# Protein content of Chinese hamster ovary (CHO DP-12) cells on day 2 of a control fed-batch culture (1 to 564 of 1129)

CHO DP-12 is an antibody-producing Chinese hamster ovary cell line grown in suspension, the usual type of host for making therapeutic proteins. In this fed-batch culture the control flasks later receive plain supplemented medium rather than concentrated feed. These cells were harvested on day 2, before any additions. They were broken open with glass beads in Tris buffer, and the soluble supernatant left after high-speed centrifugation was digested and analysed.

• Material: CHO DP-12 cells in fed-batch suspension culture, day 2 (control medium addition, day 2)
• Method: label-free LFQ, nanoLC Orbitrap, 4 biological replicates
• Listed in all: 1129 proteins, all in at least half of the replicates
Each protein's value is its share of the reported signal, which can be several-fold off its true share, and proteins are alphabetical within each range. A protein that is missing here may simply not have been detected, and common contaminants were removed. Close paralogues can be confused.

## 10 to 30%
gene_name	protein_name
CgPICR_009572	GSTP1

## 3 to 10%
symbol	protein
I79_001469	Transketolase

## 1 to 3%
gene	protein_name
Cfl1	Cofilin-1
CgPICR_008004	Peroxiredoxin
CgPICR_013383	Glutathione S-transferase
Hsp90b1	Endoplasmin
I79_002954	Peroxiredoxin
I79_017480	L-lactate dehydrogenase
Pgd	6-phosphogluconate dehydrogenase, decarboxylating

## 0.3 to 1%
gene	protein
Aars	Alanyl-tRNA synthetase, cytoplasmic
Actn1	Alpha-actinin-1
Akr1a1	Aldo-keto reductase family 1 member A1
Arhgdia	Rho GDP-dissociation inhibitor 1
Cad	CAD protein
Calm1	Calmodulin
Cat	Catalase
Cct3	T-complex protein 1 subunit gamma
Cct5	T-complex protein 1 subunit epsilon
CgPICR_002654	TXNRD1
CgPICR_003027	PTGR1
CgPICR_009657	60S acidic ribosomal protein P2
CgPICR_009662	Transaldolase
CgPICR_010203	Transgelin
CgPICR_014506	D-3-phosphoglycerate dehydrogenase
CgPICR_015851	60S ribosomal protein L13
CgPICR_016243	
CgPICR_016315	Superoxide dismutase
CgPICR_018409	Triosephosphate isomerase
CgPICR_018568	GAPDH
CgPICR_019487	Tubulin beta chain
CgPICR_020604	Calreticulin
Clic1	Chloride intracellular channel protein
Cltc	Clathrin heavy chain 1-like protein
H671_1g2859	Glutathione S-transferase
H671_1g3381	Protein S100
H671_3g10393	Annexin
H671_5g14786	C-1-tetrahydrofolate synthase, cytoplasmic
H671_7g18194	Nucleoside diphosphate kinase
H671_8g19557	Protein disulfide-isomerase
Hmgcs1	3-hydroxy-3-methylglutaryl coenzyme A synthase
I79_001211	Phosphatidylethanolamine-binding protein 1
I79_002427	Fatty acid synthase
I79_007504	Glutathione synthetase
I79_007989	Farnesyl pyrophosphate synthase
I79_008638	Malate dehydrogenase
I79_009786	T-complex protein 1 subunit alpha
I79_009926	Aldose reductase
I79_011374	14-3-3 protein zeta/delta
I79_017373	Bifunctional purine biosynthesis protein PURH
I79_018133	S-formylglutathione hydrolase
I79_018158	Glutathione S-transferase P 2
I79_018538	Galectin
I79_018648	Annexin
I79_020107	Hypoxia up-regulated protein 1
I79_021963	Aldose reductase-related protein 2
I79_022246	Protein DJ-1
Nsfl1c	NSFL1 cofactor p47
P4hb	Protein disulfide-isomerase
Pa2g4	Proliferation-associated protein 2G4
Ppib	Peptidyl-prolyl cis-trans isomerase
Rpl10a	Ribosomal protein
Rpl3	60S ribosomal protein L3
Rpl5	Large ribosomal subunit protein uL18
Rpl8	60S ribosomal protein L8
Rplp0	60S acidic ribosomal protein P0
Rps3a1	40S ribosomal protein S3a
S100a6	EF-HAND 2 containing protein
Serpinh1	
Set	Protein SET
Stip1	Stress-induced-phosphoprotein 1
Uba1	Ubiquitin activating enzyme E1
Vim	Vimentin

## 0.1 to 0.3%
gene_name	description
Abcf1	ATP-binding cassette sub-family F member 1-like protein
Adsl	Adenylosuccinate lyase
Ahcy	Adenosylhomocysteinase
Anp32e	Acidic leucine-rich nuclear phosphoprotein 32 family member E-like protein
Cap1	Adenylyl cyclase-associated protein
Cct6a	T-complex protein 1 subunit zeta
Cdc37	Hsp90 co-chaperone Cdc37
CgPICR_000418	ACADL
CgPICR_000545	
CgPICR_001873	
CgPICR_002480	Citrate synthase
CgPICR_002699	Leukotriene A(4) hydrolase
CgPICR_003095	
CgPICR_003628	Proteasome subunit beta
CgPICR_005558	Aspartate aminotransferase
CgPICR_006176	26S proteasome non-ATPase regulatory subunit 6
CgPICR_006465	
CgPICR_007415	
CgPICR_008109	Phosphoglycerate kinase
CgPICR_013028	THOP1
CgPICR_015357	60S ribosomal protein L35
CgPICR_018598	
CgPICR_018727	60S ribosomal protein L23
CgPICR_020079	Dihydrolipoyl dehydrogenase
Cndp2	Cytosolic non-specific dipeptidase
Coro1b	Coronin
Cse1l	Exportin-2
Cttn	Src substrate cortactin
Dbi	Acyl-CoA-binding protein
Dstn	Destrin
Eef1b2	Elongation factor 1-beta
Eef1d	Elongation factor 1-delta
Eif2s3x	Eukaryotic translation initiation factor 2 subunit 3
Eif3b	Eukaryotic translation initiation factor 3 subunit B
Eif3c	Eukaryotic translation initiation factor 3 subunit C
Eif3i	Eukaryotic translation initiation factor 3 subunit I
Eif4b	Eukaryotic translation initiation factor 4B
Eif4g1	Eukaryotic translation initiation factor 4 gamma 1
Eif5a	Eukaryotic translation initiation factor 5A
Fh	Fumarate hydratase, mitochondrial
Fkbp1a	Peptidylprolyl isomerase
Gdi2	Rab GDP dissociation inhibitor
H671_1g2886	High mobility group protein B1
H671_1g2904	Cytosol aminopeptidase-like protein
H671_1g3008	S-(hydroxymethyl)glutathione dehydrogenase
H671_3g10221	Elongation factor Tu
H671_3g8924	PDZ and LIM domain protein 1
H671_4g12093	Dual specificity protein phosphatase 7-like protein
H671_4g12124	Glucosidase 2 subunit beta-like isoform 2
Hdlbp	Vigilin
Hnrnpab	
Hnrnpc	Heterogeneous nuclear ribonucleoprotein C-like 1-like isoform 1
Hsph1	Heat shock protein 105 kDa
I79_000830	Trifunctional purine biosynthetic protein adenosine-3
I79_001578	Leucine-rich PPR motif-containing protein, mitochondrial
I79_004073	Eukaryotic translation initiation factor 2 subunit 1
I79_004608	Proteasome subunit beta
I79_006852	6-phosphofructokinase
I79_007263	Malate dehydrogenase
I79_007616	Protein disulfide-isomerase A6
I79_008246	CTP synthase
I79_009139	Stress-70 protein, mitochondrial
I79_009386	Filamin-B
I79_012022	Peptidylprolyl isomerase
I79_014532	Sushi, von Willebrand factor type A, EGF and pentraxin domain-containing protein 1
I79_015184	Serine hydroxymethyltransferase
I79_016337	T-complex protein 1 subunit beta
I79_016741	Neutral alpha-glucosidase AB
I79_016807	Acetyl-CoA acetyltransferase, mitochondrial
I79_017147	Large ribosomal subunit protein eL14
I79_017410	Prosaposin
I79_017958	Ribonuclease inhibitor
I79_018355	Fructose-bisphosphate aldolase
I79_018719	Glutathione S-transferase A4
I79_021396	Isovaleryl-CoA dehydrogenase, mitochondrial
I79_022432	Serine/arginine repetitive matrix protein 2
I79_022646	Succinate dehydrogenase [ubiquinone] flavoprotein subunit, mitochondrial
I79_023037	Protein CTLA-2-beta
I79_023509	Aconitate hydratase, mitochondrial
I79_024805	Reticulocalbin-3
Kif5b	Kinesin-like protein
Lasp1	LIM and SH3 domain protein 1
LOC100760000	Acetyl-CoA acetyltransferase, cytosolic
Mvp	
Myh9	Myosin-9
Nampt	Nicotinamide phosphoribosyltransferase
Nudc	Nuclear migration protein nudC
Pabpc1	Polyadenylate-binding protein
Pafah1b3	Platelet-activating factor acetylhydrolase IB subunit gamma-like protein
Pcbp1	Poly(rC)-binding protein 1
Pcna	Proliferating cell nuclear antigen
Pdcd6ip	Programmed cell death 6-interacting protein
Pdia3	Protein disulfide-isomerase
Prmt1	type I protein arginine methyltransferase
Psma1	Proteasome subunit alpha type
Psma4	Proteasome subunit alpha type
Psma6	Proteasome subunit alpha type
Psmb2	Proteasome subunit beta
Psmd2	26S proteasome non-ATPase regulatory subunit 2
Rpl11	60S ribosomal protein L11
Rpl22	Large ribosomal subunit protein eL22
Rpl34	Large ribosomal subunit protein eL34
Rpl6	60S ribosomal protein L6
Rps17	40S ribosomal protein S17
Rps19	40S ribosomal protein S19-like protein
Rps2	40S ribosomal protein S2
Rps20	Small ribosomal subunit protein uS10
Rps7	40S ribosomal protein S7
Rps9	Small ribosomal subunit protein uS4
Rpsa	Laminin receptor
Rtcb	RNA-splicing ligase RtcB homolog
Sh3bgrl	SH3 domain-binding glutamic acid-rich-like protein
Snd1	Staphylococcal nuclease domain-containing protein
Strap	Serine-threonine kinase receptor-associated protein
Trap1	Heat shock protein 75 kDa, mitochondrial
Txndc5	Thioredoxin domain-containing protein 5
Tyms	Thymidylate synthase
Usp5	Ubiquitin carboxyl-terminal hydrolase
Vat1	
Ywhah	14-3-3 protein eta isoform X2

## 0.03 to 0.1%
gene_name	protein_name
Abce1	ATP-binding cassette sub-family E member 1
ADK	Adenosine kinase
Adss	Adenylosuccinate synthetase isozyme 2
Ahsa1	Activator of 90 kDa heat shock protein ATPase homolog 1
AI314180	Proteasome-associated protein ECM29-like
Aimp1	Aminoacyl tRNA synthase complex-interacting multifunctional protein 1
AK2	Adenylate kinase 2, mitochondrial
Anxa6	Annexin
Ap1b1	AP complex subunit beta
Apex1	DNA-(apurinic or apyrimidinic site) lyase
Arpc1b	Actin-related protein 2/3 complex subunit
Blmh	Bleomycin hydrolase
Caprin1	Caprin-1
Cdk1	Cell division control protein 2-like
CgPICR_000411	Isocitrate dehydrogenase
CgPICR_000621	
CgPICR_001474	BLVRA
CgPICR_002020	NAA50
CgPICR_002492	ATP synthase subunit beta
CgPICR_002623	Protein phosphatase 1 regulatory subunit
CgPICR_003531	
CgPICR_003897	
CgPICR_004401	WDR1
CgPICR_004913	Pyruvate dehydrogenase E1 component subunit beta
CgPICR_007140	
CgPICR_007649	Proteasome subunit beta
CgPICR_008589	Fumarylacetoacetase
CgPICR_009020	Glutathione reductase
CgPICR_009176	
CgPICR_009377	
CgPICR_009731	GLRX3
CgPICR_009791	SERPINB6
CgPICR_009798	Leukocyte elastase inhibitor A
CgPICR_010090	EPRS
CgPICR_010641	RARS
CgPICR_010795	MTAP
CgPICR_010865	60S ribosomal protein L27a
CgPICR_012165	Acetoacetyl-CoA synthetase
CgPICR_012698	
CgPICR_012761	
CgPICR_013201	
CgPICR_013490	HDGF
CgPICR_013590	Protein S100-A13
CgPICR_014579	
CgPICR_015062	ST13
CgPICR_015064	
CgPICR_015084	Ribonucloprotein
CgPICR_015866	Diphosphomevalonate decarboxylase
CgPICR_016207	6-phosphogluconolactonase
CgPICR_018213	
CgPICR_018473	Peptidylprolyl isomerase
CgPICR_019523	Proteasome subunit beta
CgPICR_020613	Peroxiredoxin
CgPICR_022998	GFPT1
Chmp4b	Charged multivesicular body protein 4B
Cnpy2	Canopy FGF signaling regulator 2
Copa	Coatomer subunit alpha
Cops4	COP9 signalosome complex subunit 4
Cops7a	COP9 signalosome complex subunit 7a
Coro1c	Coronin
Crk	Proto-oncogene C-crk
Csrp1	Cysteine and glycine-rich protein 1
Cstb	Cystatin-B
Ctsd	Cathepsin D
Cul5	Cullin-5
Dazap1	
Ddb1	DNA damage-binding protein 1
Ddx3x	ATP-dependent RNA helicase DDX3X
Ddx5	Putative ATP-dependent RNA helicase DDX5
Dnajc7	DnaJ-like subfamily C member 7
Dnajc8	DnaJ-like subfamily C member 8
Dpp3	Dipeptidyl peptidase 3
Dpp7	Dipeptidyl peptidase 2
Eef2	EEF2
Eif2s2	Eukaryotic translation initiation factor 2 subunit 2
EIF3A	Eukaryotic translation initiation factor 3 subunit A
Eif3f	Eukaryotic translation initiation factor 3 subunit F
Eif3g	Eukaryotic translation initiation factor 3 subunit G
Eif3j	Eif3j protein
EIF3L	Eukaryotic translation initiation factor 3 subunit L
Eif5	Eukaryotic translation initiation factor 5
Entpd5	ENTPD5
Erp29	Endoplasmic reticulum resident protein 29
Ezr	Ezrin
Fabp4	Fatty acid-binding protein, adipocyte
Fubp1	Far upstream element-binding protein 1
G3bp2	Ras GTPase-activating protein-binding protein 2
G6pdx	Glucose-6-phosphate 1-dehydrogenase
Gpx1	Glutathione peroxidase
Grpel1	GrpE protein homolog
H671_1g1151	Regulator of nonsense transcripts 1
H671_1g1295	Ubiquitin-40S ribosomal protein S27a-like protein
H671_1g1559	Dynactin subunit 2-like isoform 1
H671_1g1638	Tropomyosin alpha-1 chain-like protein
H671_1g2495	Vacuolar proton pump subunit B
H671_1g2646	Procollagen galactosyltransferase 1
H671_1g2857	Glutathione S-transferase Mu 1-like protein
H671_21221	Glucose-6-phosphate isomerase
H671_2g6267	Exosome component 10 isoform 1
H671_4g12054	Acetyltransferase component of pyruvate dehydrogenase complex
H671_4g13282	Glutaminyl-tRNA synthetase-like protein
H671_5g14782	Heat shock-related protein 2
H671_xg20529	3-hydroxyacyl-CoA dehydrogenase type-2
Hnrnpf	Heterogeneous nuclear ribonucleoprotein F
Hnrnph2	Heterogeneous nuclear ribonucleoprotein H2
Hspe1	Heat shock protein
I79_000033	Isopentenyl-diphosphate Delta-isomerase 1
I79_000224	Adenine phosphoribosyltransferase
I79_000619	Non-specific serine/threonine protein kinase
I79_000956	Na(+)/H(+) exchange regulatory cofactor NHE-RF
I79_001156	Monofunctional C1-tetrahydrofolate synthase, mitochondrial
I79_001159	A-kinase anchor protein 12
I79_001246	Lupus La protein-like
I79_001345	Peptidylprolyl isomerase
I79_001795	ADP-sugar pyrophosphatase
I79_002145	Ribosomal L1 domain-containing protein 1
I79_002545	Trifunctional enzyme subunit alpha, mitochondrial
I79_002584	Protein phosphatase 1G
I79_002635	Protein-glutamine gamma-glutamyltransferase 2
I79_002670	Cullin-associated NEDD8-dissociated protein 1
I79_002708	Phosphoribosylformylglycinamidine synthase
I79_002890	CUG-BP-and ETR-3-like factor 1
I79_003195	phosphoglucomutase (alpha-D-glucose-1,6-bisphosphate-dependent)
I79_003356	Aspartyl-tRNA synthetase, cytoplasmic
I79_003541	V-type proton ATPase catalytic subunit A
I79_003570	Isocitrate dehydrogenase [NAD] subunit, mitochondrial
I79_003681	Cathepsin B
I79_003742	Sorbitol dehydrogenase
I79_004301	26S proteasome non-ATPase regulatory subunit 9
I79_004332	Heat shock 70 kDa protein 4
I79_004826	Aminopeptidase B
I79_005333	LanC-like protein 1
I79_006244	Galectin
I79_006290	N-acetylneuraminate-9-phosphate synthase
I79_007024	Elongator complex protein 1
I79_007934	Hematological and neurological expressed 1-like protein
I79_009544	Laminin subunit gamma-1
I79_009559	Eukaryotic translation initiation factor 2A
I79_009858	Laminin subunit alpha-5
I79_011006	Guanine nucleotide-binding protein subunit beta-2-like 1
I79_011518	Lactoylglutathione lyase
I79_011593	Granulins
I79_011666	14-3-3 protein beta/alpha
I79_011695	Peptidylprolyl isomerase
I79_012342	Dihydropyrimidinase-related protein 2
I79_012433	Proteasome subunit beta type-1
I79_012527	Isoleucyl-tRNA synthetase, cytoplasmic
I79_012757	4-trimethylaminobutyraldehyde dehydrogenase
I79_012784	Tubulin-folding cofactor B
I79_012981	BH3-interacting domain death agonist
I79_013109	UDP-N-acetylhexosamine pyrophosphorylase
I79_013464	182 kDa tankyrase-1-binding protein
I79_013513	Partner of Y14 and mago
I79_013731	Myb-binding protein 1A
I79_016665	Aldehyde dehydrogenase family 16 member A1
I79_016939	Non-muscle caldesmon
I79_017258	[Protein ADP-ribosylarginine] hydrolase
I79_017328	Purine nucleoside phosphorylase
I79_017600	U4/U6.U5 tri-snRNP-associated protein 1
I79_018864	Mitotic checkpoint protein BUB3
I79_019852	Cysteine and histidine-rich domain-containing protein 1
I79_020261	Sialidase-2
I79_020609	Heme oxygenase
I79_021006	40S ribosomal protein S29
I79_021203	protein disulfide-isomerase
I79_021281	von Willebrand factor A domain-containing protein 5A
I79_021315	BAG family molecular chaperone regulator 3
I79_021945	Pre-mRNA-processing factor 19
I79_022378	Ras GTPase-activating-like protein IQGAP1
I79_022469	Phosphoglucomutase-2
I79_022891	Transcription elongation factor spt6
I79_023004	Serrate RNA effector molecule-like
I79_023237	Leucine-rich repeat-containing protein 47
I79_023832	Leucine-rich repeat flightless-interacting protein 1
I79_024146	Cytosolic acyl coenzyme A thioester hydrolase
I79_024727	THUMP domain-containing protein 1
I79_024849	26S proteasome non-ATPase regulatory subunit 5
I79_025566	Microtubule-associated protein 6
Ide	
Ilf2	Interleukin enhancer-binding factor 2
Ilf3	Interleukin enhancer-binding factor 3
Kars	Lysine--tRNA ligase
LOC100752904	H1.2 linker histone, cluster member
LOC100754041	Coiled-coil-helix-coiled-coil-helix domain-containing protein 2
Lrpap1	Alpha-2-macroglobulin receptor-associated protein
Magohb	Protein mago nashi-like
Mapre1	Microtubule-associated protein RP/EB family member 1-like protein
Matr3	Matrin-3
mCG_6739	40S ribosomal protein S21
Mcm2	DNA helicase
Mcm5	DNA helicase
Mettl3	Sal-like protein 2
Mif	Macrophage migration inhibitory factor
Mydgf	Myeloid derived growth factor
Myg1	UPF0160 protein MYG1, mitochondrial
Nap1l1	NAP1L1
Npc2	NPC intracellular cholesterol transporter 2
Nqo1	NAD(P)H dehydrogenase [quinone] 1
Ogdh	2-oxoglutarate dehydrogenase
Oxct1	Succinyl-CoA:3-ketoacid-coenzyme A transferase
Pabpc4	Polyadenylate-binding protein
Pdap1	28 kDa heat-and acid-stable phosphoprotein
Pdxk	Pyridoxal kinase
Pfdn2	Prefoldin subunit 2
Pfdn5	Prefoldin subunit 5
Phf5a	PHD finger protein 5A
Pir	Pirin-like protein
Plin4	Perilipin-4
Pmm2	Phosphomannomutase
Ppid	
Psma2	Proteasome subunit alpha type
Psmb7	Proteasome subunit beta
Psmd13	26S proteasome non-ATPase regulatory subunit 13-like protein
Psmd7	26S proteasome non-ATPase regulatory subunit 7
Psme2	Proteasome activator complex subunit 2
Psph	Phosphoserine phosphatase
Pxdn	Peroxidasin-like
Pygb	Alpha-1,4 glucan phosphorylase
Qdpr	Dihydropteridine reductase
Raly	RNA-binding protein Raly-like protein
Rdx	Radixin
Rpl12	
Rpl23a	Rpl23a protein
Rps10	Small ribosomal subunit protein eS10
Rps15a	40S ribosomal protein S15a
Rps27	40S ribosomal protein S27
Rps6ka3	Non-specific serine/threonine protein kinase
Sf3a1	Splicing factor 3 subunit 1
Sf3a3	Splicing factor 3A subunit 3
Snrnp200	U5 small nuclear ribonucleoprotein 200 kDa helicase
Snrpa	U1 small nuclear ribonucleoprotein A
Snx1	Sorting nexin-1
Sptbn1	Spectrin beta chain, brain 1 isoform 1
Srxn1	Sulfiredoxin
SUCLA2	Succinate--CoA ligase
SUCLG1	Succinate--CoA ligase
SUCLG2	Succinate--CoA ligase
Tars	Threonyl-tRNA synthetase, cytoplasmic
Tbca	Tubulin-specific chaperone A
Tceb1	Elongin-C
Tes	Testin
Tnpo1	Transportin-1-like protein
Tpp2	Tripeptidyl-peptidase 2
Tuba1b	Tubulin alpha chain
Twf1	Twinfilin-1
Txnl1	Thioredoxin-like protein 1
Uap1l1	UDP-N-acetylhexosamine pyrophosphorylase-like protein 1
Uchl4	Ubiquitin carboxyl-terminal hydrolase
Ugp2	UTP--glucose-1-phosphate uridylyltransferase
Vbp1	Prefoldin subunit 3
Yars	Tyrosine--tRNA ligase
Znrd2	Protein ZNRD2

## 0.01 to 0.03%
gene	protein_name
Acaca	Acetyl-CoA carboxylase 1
ADI1	1,2-dihydroxy-3-keto-5-methylthiopentene dioxygenase
AIMP2	Aminoacyl tRNA synthase complex-interacting multifunctional protein 2
Arcn1	Coatomer subunit delta
Arhgap1	Rho GTPase-activating protein 1
Atp6v1g1	V-type proton ATPase subunit G
Bag6	
C3H11orf58	Small acidic protein
Calu	Calumenin
CASP	Caspase 3
Cdc42	Cell division control protein 42 homolog
CgPICR_000845	DHX9
CgPICR_002132	
CgPICR_002731	
CgPICR_003034	TXN
CgPICR_003065	
CgPICR_003787	Serine hydroxymethyltransferase
CgPICR_003791	
CgPICR_004820	
CgPICR_006396	HADHB
CgPICR_009743	BRCA2 and CDKN1A-interacting protein
CgPICR_010320	
CgPICR_010910	Coatomer subunit beta
CgPICR_012381	14 kDa phosphohistidine phosphatase
CgPICR_013036	Mitochondrial import inner membrane translocase subunit
CgPICR_013308	WD repeat-containing protein 6
CgPICR_013567	
CgPICR_015988	COL6A1
CgPICR_018652	
CgPICR_019889	Annexin
CgPICR_020454	Coatomer subunit gamma
CgPICR_021291	T-complex protein 1 subunit eta
CIAPIN1	Anamorsin
Clta	Clathrin light chain
ctsz	Cathepsin Z
DNPH1	2-deoxynucleoside 5-phosphate N-hydrolase 1
EIF3D	Eukaryotic translation initiation factor 3 subunit D
Galk1	Galactokinase
Gtpbp4	Nucleolar GTP-binding protein 1
H671_1g1529	DNA-directed RNA polymerases I and III subunit RPAC1-like protein
H671_1g1705	Drebrin-like protein isoform 1
H671_1g2072	Pyridoxal-dependent decarboxylase domain-containing protein 1
H671_1g3742	Cornifin-A-like protein
H671_2g6290	Aflatoxin B1 aldehyde reductase member 2
H671_2g6353	Alpha-aminoadipic semialdehyde dehydrogenase-like protein
H671_4g11939	procollagen-lysine 5-dioxygenase
H671_4g12986	Putative ATP-dependent RNA helicase DDX6
H671_7g18832	Hematological and neurological expressed 1 protein
H671_xg20760	Rab GDP dissociation inhibitor
Hat1	Histone acetyltransferase type B catalytic subunit
Hexim1	Hexamethylene bis-acetamide inducible 1
Hnrnpdl	
Hnrnpll	Uncharacterized protein
I79_000083	Isoleucyl-tRNA synthetase, mitochondrial
I79_000908	Phosphoacetylglucosamine mutase
I79_001216	Heat shock protein beta-8
I79_001919	Non-specific lipid-transfer protein
I79_002180	Vinculin
I79_002615	Deoxynucleoside triphosphate triphosphohydrolase SAMHD1
I79_004645	tRNA-nucleotidyltransferase 1, mitochondrial
I79_005097	Inositol-3-phosphate synthase 1
I79_006060	Nucleolar RNA helicase 2
I79_009418	Dihydrolipoamide acetyltransferase component of pyruvate dehydrogenase complex
I79_009597	Apolipoprotein A-I-binding protein
I79_010783	Transcription elongation factor SPT5
I79_011714	Polymerase I and transcript release factor
I79_013090	Myosin-Vb
I79_013410	Apoptotic chromatin condensation inducer in the nucleus
I79_013696	Coronin
I79_013899	mRNA cap guanine-N7 methyltransferase
I79_014170	Lysosomal alpha-glucosidase
I79_014194	Glyoxalase domain-containing protein 4
I79_015932	Glutathione S-transferase theta-2
I79_016100	DnaJ-like subfamily B member 11
I79_017574	Caspase-1
I79_020038	E3 ubiquitin-protein ligase UBR4
I79_020407	Ribose-phosphate pyrophosphokinase 2
I79_022367	Nucleobindin-2
I79_025393	Swi5-dependent recombination DNA repair protein 1 homolog
Idh2	Isocitrate dehydrogenase
Igf2bp2	Insulin-like growth factor 2 mRNA-binding protein 2
Kpna2	Importin subunit alpha
Lgmn	Legumain
Mbnl1	Muscleblind-like protein 1
Mcm4	DNA helicase
Mesdc2	LDLR chaperone MESD
Metap2	Methionine aminopeptidase 2
Myh10	Myosin-10
Ncbp1	Nuclear cap-binding protein subunit 1-like protein
Nedd8	Ubiquitin-like protein NEDD8
Nop56	Nucleolar protein 56
Otub1	Ubiquitin thioesterase
P4ha1	Prolyl 4-hydroxylase subunit alpha-1
Pgp	Glycerol-3-phosphate phosphatase
Ppp5c	Serine/threonine-protein phosphatase
Prps1	Ribose-phosphate pyrophosphokinase 1
Psma3	Proteasome subunit alpha type
Psme1	Proteasome activator complex subunit 1
Pycr3	Pyrroline-5-carboxylate reductase 3
QTRT1	Queuine tRNA-ribosyltransferase catalytic subunit 1
Rangap1	Ran GTPase-activating protein 1
Rheb	GTP-binding protein Rheb
Sbds	Ribosome maturation protein SBDS
Sgta	SGTA
Sh3gl1	Endophilin-A2-like protein
Slk	SLK
Snrnp70	U1 small nuclear ribonucleoprotein 70 kDa
Snrpa1	Small nuclear ribonucleoprotein polypeptide A'
SNRPD1	Small nuclear ribonucleoprotein Sm D1
Snrpn	SNRPN
Snx5	Sorting nexin
SRI	Sorcin
Srsf6	Serine and arginine-rich splicing factor 6
Tomm34	Mitochondrial import receptor subunit TOM34
Trmt112	TRM112-like protein
Uqcrc1	Cytochrome b-c1 complex subunit 1, mitochondrial
Vac14	Protein VAC14-like
Vps26a	VPS26A
Wars	Tryptophanyl-tRNA synthetase, cytoplasmic
WDR12	Ribosome biogenesis protein WDR12

Glutathione S-transferase P (GSTP1) leads the list. Below it are enzymes of glycolysis and the pentose phosphate pathway (transketolase, 6-phosphogluconate dehydrogenase, transaldolase, GAPDH, lactate dehydrogenase, triosephosphate isomerase), antioxidant proteins (peroxiredoxins, TXNRD1, catalase) and ER chaperones (endoplasmin, protein disulfide-isomerases, calreticulin). Because only the soluble extract was analysed and quantification used only peptides unique to one protein group, insoluble structures and families of near-identical proteins such as actins and histones are likely underrepresented.